At1g67680 – Signal recognition particle subunit SRP72, Arabidopsis thaliana

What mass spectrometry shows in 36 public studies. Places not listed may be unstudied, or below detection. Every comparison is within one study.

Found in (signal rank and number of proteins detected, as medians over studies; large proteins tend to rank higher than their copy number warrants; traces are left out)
  embryo; rank 230 of 1900 (1 study)
  mature pollen; rank 960 of 3700 (1 study)
  cell suspension culture; rank 1100 of 4800 (1 study)
  seed; rank 1500 of 7800 (1 study)
  cultured cells; rank 1300 of 3100 (2 studies, 1200 to 1400)
  root; rank 1900 of 6600 (5 studies, 1600 to 3400)
  seedling; rank 1600 of 4700 (12 studies, middle half 1300 to 2100)
  whole plant; rank 2100 of 4600 (5 studies, 1300 to 2100)
  rosette; rank 1600 of 2500 (1 study)
  shoot; rank 2400 of 4800 (4 studies, 2000 to 2800)

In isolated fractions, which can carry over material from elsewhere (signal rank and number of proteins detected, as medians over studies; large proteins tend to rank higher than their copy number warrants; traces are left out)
  leaf, cell wall; rank 100 of 2300 (1 study)
  root, plasma membrane; rank 810 of 4800 (1 study)
  inflorescence, nuclei-enriched extract; rank 680 of 3200 (1 study)
  cell suspension culture, soluble fraction; rank 920 of 6000 (1 study)
  seed, monosomes; rank 1200 of 6300 (1 study)
  seed, polysomes; rank 1300 of 5300 (1 study)

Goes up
  Arabidopsis thaliana suspension cell cultures; phosphate vs phosphate-starved: 1.5× (n=4)

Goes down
  seeds of Arabidopsis thaliana accession Cvi-0; imbibed (48 h) vs after-ripened seeds, monosomal fraction: 4.2× (n=3)
  seeds of Arabidopsis thaliana accession Cvi-0 vs seeds of Arabidopsis thaliana accession Col-0; Cvi-0 vs Col-0, imbibed seeds, monosomal fraction: 3.4× (n=3)
  whole seedlings of Arabidopsis thaliana Col-0 grown 3 days in the dark; 72 h white light vs 0 h (etiolated): 1.9× (n=3)
  Arabidopsis thaliana Col-0 plants; carbon starvation vs control with carbon: 1.8× (n=4)
  Arabidopsis thaliana plants; carbon starvation vs control with carbon, in atg8 nine-gene mutant: 1.6× (n=4)

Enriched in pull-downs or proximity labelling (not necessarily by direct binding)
  anti-HA immunoprecipitates from Arabidopsis thaliana seedlings; 3HA-FBW2 pull-down in ago1-27 mutant vs Col-0 control: quantified only in FBW2 in ago1-27 (n=4)

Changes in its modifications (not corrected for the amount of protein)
  K647 ubiquitination (K-ε-GG) (AT1G67680): 10-day-old Arabidopsis thaliana seedlings; dexamethasone (10 µM, 6 h, VND7 induction) vs mock, in VND7-VP16-GR line: 2.9× higher (n=4)